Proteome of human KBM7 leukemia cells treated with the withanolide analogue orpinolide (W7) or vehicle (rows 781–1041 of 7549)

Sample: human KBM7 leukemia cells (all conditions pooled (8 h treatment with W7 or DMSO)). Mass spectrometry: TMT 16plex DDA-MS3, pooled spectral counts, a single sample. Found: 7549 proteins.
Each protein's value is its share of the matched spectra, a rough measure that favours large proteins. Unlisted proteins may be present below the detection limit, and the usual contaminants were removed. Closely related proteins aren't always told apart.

Kinesin-like protein KIF15 (KIF15)	290 ppm
Monofunctional C1-tetrahydrofolate synthase, mitochondrial (MTHFD1L)	290 ppm
RNA-binding protein 39 (RBM39)	290 ppm
WASH complex subunit 2A (WASHC2A)	290 ppm
Poly(rC)-binding protein 2 (PCBP2)	290 ppm
Large ribosomal subunit protein eL21 (RPL21)	290 ppm
Proteasome subunit alpha type-6 (PSMA6)	290 ppm
GTP-binding nuclear protein Ran (RAN)	290 ppm
Eukaryotic peptide chain release factor GTP-binding subunit ERF3A (GSPT1)	290 ppm
Glutathione synthetase (GSS)	280 ppm
Serine-protein kinase ATM (ATM)	280 ppm
U1 small nuclear ribonucleoprotein A (SNRPA)	280 ppm
Small ribosomal subunit protein uS12 (RPS23)	280 ppm
Large ribosomal subunit protein eL31 (RPL31)	280 ppm
Alpha-taxilin (TXLNA)	280 ppm
Asparagine--tRNA ligase, cytoplasmic (NARS1)	280 ppm
Integrin beta-1 (ITGB1)	280 ppm
Bromodomain-containing protein 4 (BRD4)	280 ppm
Metastasis-associated protein MTA1 (MTA1)	280 ppm
Phosphoserine aminotransferase (PSAT1)	280 ppm
Serine/threonine-protein kinase 26 (STK26)	280 ppm
Eukaryotic translation initiation factor 3 subunit L (EIF3L)	280 ppm
Prosaposin (PSAP)	280 ppm
Cyclin-dependent kinase 1 (CDK1)	280 ppm
Tetratricopeptide repeat protein 1 (TTC1)	280 ppm
Lysine-specific histone demethylase 1A (KDM1A)	280 ppm
Eukaryotic translation initiation factor 2 subunit 3 (EIF2S3)	280 ppm
WD repeat-containing protein 44 (WDR44)	280 ppm
Tryptophan--tRNA ligase, cytoplasmic (WARS1)	280 ppm
Beta-arrestin-1 (ARRB1)	280 ppm
Protein TASOR (TASOR)	280 ppm
GRIP1-associated protein 1 (GRIPAP1)	280 ppm
Phosphoglucomutase-1 (PGM1)	280 ppm
Nuclear receptor corepressor 1 (NCOR1)	280 ppm
Calcyclin-binding protein (CACYBP)	280 ppm
26S proteasome non-ATPase regulatory subunit 12 (PSMD12)	280 ppm
Inorganic pyrophosphatase 2, mitochondrial (PPA2)	280 ppm
Very long-chain specific acyl-CoA dehydrogenase, mitochondrial (ACADVL)	280 ppm
Cullin-3 (CUL3)	280 ppm
Unconventional myosin-Ig (MYO1G)	280 ppm
Eukaryotic peptide chain release factor subunit 1 (ETF1)	280 ppm
Tyrosine-protein kinase CSK (CSK)	280 ppm
ELKS/Rab6-interacting/CAST family member 1 (ERC1)	280 ppm
2-oxoglutarate dehydrogenase complex component E1 (OGDH)	280 ppm
Ubiquitin carboxyl-terminal hydrolase 24 (USP24)	280 ppm
Nucleoporin NUP188 (NUP188)	280 ppm
Large ribosomal subunit protein uL23 (RPL23A)	280 ppm
Guanine nucleotide-binding protein G(I)/G(S)/G(T) subunit beta-1 (GNB1)	280 ppm
Protein ERGIC-53 (LMAN1)	280 ppm
Dihydrolipoyl dehydrogenase, mitochondrial (DLD)	280 ppm
Rho guanine nucleotide exchange factor 6 (ARHGEF6)	280 ppm
Constitutive coactivator of PPAR-gamma-like protein 1 (FAM120A)	280 ppm
Pre-mRNA-processing factor 40 homolog A (PRPF40A)	280 ppm
28S rRNA (cytosine(4447)-C(5))-methyltransferase (NOP2)	270 ppm
Phosphoenolpyruvate carboxykinase [GTP], mitochondrial (PCK2)	270 ppm
1,4-alpha-glucan-branching enzyme (GBE1)	270 ppm
Double-strand break repair protein MRE11 (MRE11)	270 ppm
Pescadillo homolog (PES1)	270 ppm
Tyrosine-protein phosphatase non-receptor type 11 (PTPN11)	270 ppm
Cleavage and polyadenylation specificity factor subunit 1 (CPSF1)	270 ppm
Kinesin-like protein KIF23 (KIF23)	270 ppm
Nibrin (NBN)	270 ppm
Fanconi anemia group I protein (FANCI)	270 ppm
U2 small nuclear ribonucleoprotein A' (SNRPA1)	270 ppm
Acidic leucine-rich nuclear phosphoprotein 32 family member E (ANP32E)	270 ppm
Deoxyuridine 5'-triphosphate nucleotidohydrolase, mitochondrial (DUT)	270 ppm
PDZ and LIM domain protein 1 (PDLIM1)	270 ppm
Serine/threonine-protein kinase mTOR (MTOR)	270 ppm
Very large A-kinase anchor protein (CRYBG3)	270 ppm
ADP-ribosylation factor 3 (ARF3)	270 ppm
Nascent polypeptide-associated complex subunit alpha (NACA)	270 ppm
Regulator of chromosome condensation (RCC1)	270 ppm
Radixin (RDX)	270 ppm
26S proteasome regulatory subunit 7 (PSMC2)	270 ppm
Prostaglandin E synthase 3 (PTGES3)	270 ppm
Protein transport protein Sec24C (SEC24C)	270 ppm
RNA-binding protein EWS (EWSR1)	270 ppm
Protein TFG (TFG)	270 ppm
Endoribonuclease Dicer (DICER1)	270 ppm
Mitochondrial import receptor subunit TOM40 homolog (TOMM40)	270 ppm
Cell growth-regulating nucleolar protein (LYAR)	270 ppm
Nucleosome assembly protein 1-like 1 (NAP1L1)	270 ppm
Succinyl-CoA:3-ketoacid coenzyme A transferase 1, mitochondrial (OXCT1)	270 ppm
Glutathione reductase, mitochondrial (GSR)	270 ppm
Exosome complex component 10 (EXOSC10)	270 ppm
Pre-mRNA-splicing factor SYF1 (XAB2)	270 ppm
G-rich sequence factor 1 (GRSF1)	270 ppm
Adenosine kinase (ADK)	270 ppm
Luc7-like protein 3 (LUC7L3)	270 ppm
Splicing factor 3A subunit 3 (SF3A3)	270 ppm
Serine-threonine kinase receptor-associated protein (STRAP)	270 ppm
Zinc finger MYM-type protein 3 (ZMYM3)	260 ppm
Large ribosomal subunit protein eL32 (RPL32)	260 ppm
Small nuclear ribonucleoprotein Sm D2 (SNRPD2)	260 ppm
Splicing factor U2AF 35 kDa subunit (U2AF1)	260 ppm
Thioredoxin reductase 1, cytoplasmic (TXNRD1)	260 ppm
Cysteine and histidine-rich domain-containing protein 1 (CHORDC1)	260 ppm
NBAS subunit of NRZ tethering complex (NBAS)	260 ppm
Small nuclear ribonucleoprotein Sm D3 (SNRPD3)	260 ppm
Activated RNA polymerase II transcriptional coactivator p15 (SUB1)	260 ppm
AP-3 complex subunit delta-1 (AP3D1)	260 ppm
Phosphatidylinositol 3,4,5-trisphosphate 5-phosphatase 1 (INPP5D)	260 ppm
Serine--tRNA ligase, cytoplasmic (SARS1)	260 ppm
Unconventional myosin-VI (MYO6)	260 ppm
Serine/arginine-rich splicing factor 6 (SRSF6)	260 ppm
Actin-related protein 2/3 complex subunit 2 (ARPC2)	260 ppm
Nucleosome assembly protein 1-like 4 (NAP1L4)	260 ppm
CLIP-associating protein 2 (CLASP2)	260 ppm
Rho GTPase-activating protein 4 (ARHGAP4)	260 ppm
Ubiquitin carboxyl-terminal hydrolase 5 (USP5)	260 ppm
Ankyrin repeat domain-containing protein 17 (ANKRD17)	260 ppm
H/ACA ribonucleoprotein complex subunit DKC1 (DKC1)	260 ppm
CTP synthase 1 (CTPS1)	260 ppm
Interferon regulatory factor 2-binding protein 2 (IRF2BP2)	260 ppm
Protein unc-45 homolog A (UNC45A)	260 ppm
Phosphopentomutase (PGM2)	260 ppm
Ubiquitin-protein ligase E3A (UBE3A)	260 ppm
Nuclear pore complex protein Nup155 (NUP155)	260 ppm
Macrophage migration inhibitory factor (MIF)	260 ppm
Liprin-alpha-1 (PPFIA1)	260 ppm
SNW domain-containing protein 1 (SNW1)	260 ppm
SRSF protein kinase 1 (SRPK1)	260 ppm
Probable E3 ubiquitin-protein ligase HERC1 (HERC1)	260 ppm
Ubiquitin carboxyl-terminal hydrolase 28 (USP28)	260 ppm
Protein DEK (DEK)	260 ppm
Large ribosomal subunit protein eL22 (RPL22)	260 ppm
RNA helicase aquarius (AQR)	260 ppm
Thioredoxin-like protein 1 (TXNL1)	260 ppm
Nucleolar protein 14 (NOP14)	260 ppm
Ribonucleoprotein PTB-binding 1 (RAVER1)	260 ppm
Translationally-controlled tumor protein (TPT1)	260 ppm
Integrin alpha-L (ITGAL)	260 ppm
Caprin-1 (CAPRIN1)	260 ppm
Ribonucleases P/MRP protein subunit POP1 (POP1)	260 ppm
THO complex subunit 4 (ALYREF)	260 ppm
Nucleobindin-2 (NUCB2)	260 ppm
Zinc finger CCCH domain-containing protein 13 (ZC3H13)	260 ppm
Mitotic checkpoint protein BUB3 (BUB3)	260 ppm
Transcription elongation regulator 1 (TCERG1)	260 ppm
Cleavage and polyadenylation specificity factor subunit 6 (CPSF6)	260 ppm
Proteasome subunit alpha type-4 (PSMA4)	260 ppm
Symplekin (SYMPK)	250 ppm
Kinesin-like protein KIF20B (KIF20B)	250 ppm
E3 ubiquitin-protein ligase RBBP6 (RBBP6)	250 ppm
Engulfment and cell motility protein 1 (ELMO1)	250 ppm
Methionine aminopeptidase 1 (METAP1)	250 ppm
Enhancer of rudimentary homolog (ERH)	250 ppm
Rab GTPase-binding effector protein 1 (RABEP1)	250 ppm
Zinc phosphodiesterase ELAC protein 2 (ELAC2)	250 ppm
Glyoxalase domain-containing protein 4 (GLOD4)	250 ppm
Exportin-5 (XPO5)	250 ppm
Septin-6 (SEPTIN6)	250 ppm
DNA repair nuclease/redox regulator APEX1 (APEX1)	250 ppm
Mitotic spindle assembly checkpoint protein MAD1 (MAD1L1)	250 ppm
RNA-binding protein Raly (RALY)	250 ppm
Large ribosomal subunit protein eL34 (RPL34)	250 ppm
Protein phosphatase 1 regulatory subunit 7 (PPP1R7)	250 ppm
Phosphatidylethanolamine-binding protein 1 (PEBP1)	250 ppm
Protein Red (IK)	250 ppm
Zinc finger CCCH domain-containing protein 15 (ZC3H15)	250 ppm
Centrosome-associated protein CEP250 (CEP250)	250 ppm
Methionine aminopeptidase 2 (METAP2)	250 ppm
PCNA-associated factor (PCLAF)	250 ppm
Probable ATP-dependent RNA helicase DDX27 (DDX27)	250 ppm
Cell division cycle-associated protein 2 (CDCA2)	250 ppm
UMP-CMP kinase 2, mitochondrial (CMPK2)	250 ppm
Ribosome biogenesis protein WDR12 (WDR12)	250 ppm
Transportin-1 (TNPO1)	250 ppm
RNA-binding protein 6 (RBM6)	250 ppm
Cytoplasmic aconitate hydratase (ACO1)	250 ppm
Thioredoxin (TXN)	250 ppm
RB1-inducible coiled-coil protein 1 (RB1CC1)	250 ppm
Protein transport protein Sec23A (SEC23A)	250 ppm
Nucleolar protein 8 (NOL8)	250 ppm
SWI/SNF-related matrix-associated actin-dependent regulator of chromatin subfamily E member 1 (SMARCE1)	250 ppm
ATP-dependent RNA helicase DHX30 (DHX30)	250 ppm
ADP/ATP translocase 1 (SLC25A4)	250 ppm
MORC family CW-type zinc finger protein 3 (MORC3)	250 ppm
CUGBP Elav-like family member 2 (CELF2)	250 ppm
Serine/threonine-protein phosphatase PP1-alpha catalytic subunit (PPP1CA)	250 ppm
Large proline-rich protein BAG6 (BAG6)	250 ppm
G patch domain-containing protein 8 (GPATCH8)	250 ppm
Ras-related protein Rab-1A (RAB1A)	250 ppm
Glutamine--fructose-6-phosphate aminotransferase [isomerizing] 1 (GFPT1)	250 ppm
Protein SEC13 homolog (SEC13)	250 ppm
mRNA cap guanine-N(7) methyltransferase (RNMT)	250 ppm
EF-hand domain-containing protein D2 (EFHD2)	250 ppm
Hsp90 co-chaperone Cdc37 (CDC37)	250 ppm
Delta(14)-sterol reductase LBR (LBR)	250 ppm
ADP-ribosylation factor 4 (ARF4)	250 ppm
Protein PRRC2B (PRRC2B)	250 ppm
Dihydrolipoyllysine-residue succinyltransferase component of 2-oxoglutarate dehydrogenase complex, mitochondrial (DLST)	250 ppm
Kinesin-like protein KIF20A (KIF20A)	250 ppm
Kinesin-like protein KIF2A (KIF2A)	250 ppm
Exosome complex exonuclease RRP44 (DIS3)	250 ppm
Ribosome biogenesis protein BMS1 homolog (BMS1)	250 ppm
Tyrosine-protein kinase BTK (BTK)	250 ppm
Formin-binding protein 1 (FNBP1)	250 ppm
Isoleucine--tRNA ligase, mitochondrial (IARS2)	250 ppm
Rho GTPase-activating protein 45 (ARHGAP45)	250 ppm
Ribonuclease inhibitor (RNH1)	240 ppm
V-type proton ATPase subunit E 1 (ATP6V1E1)	240 ppm
Ribosomal biogenesis protein LAS1L (LAS1L)	240 ppm
Nucleolar protein 11 (NOL11)	240 ppm
Golgi apparatus protein 1 (GLG1)	240 ppm
Guanine nucleotide-binding protein-like 3 (GNL3)	240 ppm
Protein-tyrosine kinase 2-beta (PTK2B)	240 ppm
Torsin-1A-interacting protein 1 (TOR1AIP1)	240 ppm
Protein flightless-1 homolog (FLII)	240 ppm
Cytoskeleton-associated protein 2 (CKAP2)	240 ppm
DNA ligase 3 (LIG3)	240 ppm
Mediator of RNA polymerase II transcription subunit 12 (MED12)	240 ppm
TATA element modulatory factor (TMF1)	240 ppm
pre-rRNA 2'-O-ribose RNA methyltransferase FTSJ3 (FTSJ3)	240 ppm
Alkyldihydroxyacetonephosphate synthase, peroxisomal (AGPS)	240 ppm
ATP-dependent RNA helicase DDX50 (DDX50)	240 ppm
G-patch domain and KOW motifs-containing protein (GPKOW)	240 ppm
LIM domain only protein 7 (LMO7)	240 ppm
GTP-binding protein 4 (GTPBP4)	240 ppm
N-alpha-acetyltransferase 10 (NAA10)	240 ppm
GTPase-activating protein and VPS9 domain-containing protein 1 (GAPVD1)	240 ppm
Pleckstrin homology domain-containing family A member 5 (PLEKHA5)	240 ppm
RNA-binding protein 10 (RBM10)	240 ppm
Spermidine synthase (SRM)	240 ppm
Tyrosine-protein kinase Lyn (LYN)	240 ppm
Transducin beta-like protein 3 (TBL3)	240 ppm
LIM and SH3 domain protein 1 (LASP1)	240 ppm
Platelet-activating factor acetylhydrolase IB subunit beta (PAFAH1B1)	240 ppm
NSFL1 cofactor p47 (NSFL1C)	240 ppm
Ubiquitin carboxyl-terminal hydrolase 15 (USP15)	240 ppm
Myoferlin (MYOF)	240 ppm
Eukaryotic translation initiation factor 4 gamma 3 (EIF4G3)	240 ppm
Enoyl-CoA hydratase, mitochondrial (ECHS1)	240 ppm
PAT complex subunit CCDC47 (CCDC47)	240 ppm
Annexin A11 (ANXA11)	240 ppm
Myristoylated alanine-rich C-kinase substrate (MARCKS)	240 ppm
Hypoxanthine-guanine phosphoribosyltransferase (HPRT1)	240 ppm
GRIP and coiled-coil domain-containing protein 2 (GCC2)	240 ppm
Ubiquitin carboxyl-terminal hydrolase 10 (USP10)	240 ppm
Hepatoma-derived growth factor-related protein 2 (HDGFL2)	240 ppm
Replication factor C subunit 1 (RFC1)	240 ppm
Gem-associated protein 5 (GEMIN5)	240 ppm
Protein transport protein Sec16A (SEC16A)	240 ppm
Peptidyl-prolyl cis-trans isomerase G (PPIG)	240 ppm
Kinesin light chain 1 (KLC1)	240 ppm
C-Jun-amino-terminal kinase-interacting protein 4 (SPAG9)	240 ppm
Anillin (ANLN)	240 ppm
Beta-catenin-like protein 1 (CTNNBL1)	240 ppm
Casein kinase II subunit beta (CSNK2B)	240 ppm
Epidermal growth factor receptor substrate 15 (EPS15)	240 ppm
Eukaryotic translation initiation factor 3 subunit G (EIF3G)	240 ppm
ATP synthase F(1) complex subunit gamma, mitochondrial (ATP5F1C)	240 ppm
RNA polymerase II-associated protein 3 (RPAP3)	240 ppm
Nucleobindin-1 (NUCB1)	240 ppm
pre-mRNA 3' end processing protein WDR33 (WDR33)	240 ppm
Signal transducer and activator of transcription 5A (STAT5A)	230 ppm
Rho guanine nucleotide exchange factor 1 (ARHGEF1)	230 ppm
Shootin-1 (SHTN1)	230 ppm
Protein bicaudal D homolog 2 (BICD2)	230 ppm
Pumilio homolog 1 (PUM1)	230 ppm
Golgin subfamily A member 2 (GOLGA2)	230 ppm